## Homo sapiens ZNF34 (Zinc finger protein 34) [Q8IZ26]

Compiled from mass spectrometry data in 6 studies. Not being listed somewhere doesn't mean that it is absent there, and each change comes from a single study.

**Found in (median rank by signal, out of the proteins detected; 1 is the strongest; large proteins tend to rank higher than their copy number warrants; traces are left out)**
• hCMEC/D3 cells; no. 1400 of 3200 (1 study)

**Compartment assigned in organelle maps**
• nucleus; NCI-H1568 cells, NCI-H2009 cells

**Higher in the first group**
• early-stage non-small cell lung cancer tumours; large cell neuroendocrine carcinoma vs adenocarcinoma: 1.6× (n=10)
• chromatin fraction of human U2OS cells; H2O2 (60 min) vs untreated: quantified only in H2O2 60 min (n=4)

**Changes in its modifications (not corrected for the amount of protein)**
• S113 phosphorylation (Q8IZ26): human NCI-H358 lung cancer cells; MRTX1257 (24 h) vs DMSO: 2.1× higher (n=4)
• S113 phosphorylation (Q8IZ26): human MIA PaCa-2 pancreatic cancer cells; MRTX1257 (24 h) vs DMSO: 1.4× higher (n=4)
• S113 phosphorylation (Q8IZ26): human pancreatic ductal adenocarcinoma cells; copanlisib (24 h) vs vehicle control (24 h): 2× higher (n=3)
• S113 phosphorylation (Q8IZ26): human pancreatic ductal adenocarcinoma cells; copanlisib plus subasumstat (24 h) vs vehicle control (24 h): 1.9× higher (n=3)